## BSK8 (Serine/threonine-protein kinase BSK8) in Arabidopsis thaliana [Q9FHD7]

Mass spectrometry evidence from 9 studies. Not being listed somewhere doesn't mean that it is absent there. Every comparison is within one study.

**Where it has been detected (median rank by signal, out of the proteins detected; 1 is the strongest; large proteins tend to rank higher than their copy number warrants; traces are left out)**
• seed	rank 3200 of 7800 (1 study)
• root	rank 3400 of 5400 (2 studies, 1800 to 5000)
• whole plant	rank 4200 of 7400 (2 studies, 1700 to 6800)

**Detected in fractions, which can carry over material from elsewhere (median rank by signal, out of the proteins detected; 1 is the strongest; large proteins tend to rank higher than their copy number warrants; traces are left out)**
• root, plasma membrane	rank 610 of 4800 (1 study)
• cultured cells, clathrin-coated vesicles	rank 880 of 3400 (1 study)

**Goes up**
• Arabidopsis thaliana plants | nitrogen starvation vs control with nitrogen, in atg7 knockout | quantified only in atg7 N starvation (n=4)

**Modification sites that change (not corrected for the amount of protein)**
• S20 phosphorylation (Q9FHD7): Arabidopsis thaliana suspension cell cultures | phosphite vs phosphate-starved | 2.1x higher (n=3)
• S20 phosphorylation (Q9FHD7): Arabidopsis thaliana suspension cell cultures | phosphate vs phosphite | 4.9x lower (n=3)
• S35 phosphorylation (Q9FHD7): Arabidopsis thaliana suspension cell cultures | phosphite vs phosphate-starved | 3.7x higher (n=3)
• S35 phosphorylation (Q9FHD7): Arabidopsis thaliana suspension cell cultures | phosphate vs phosphite | 3.3x lower (n=3)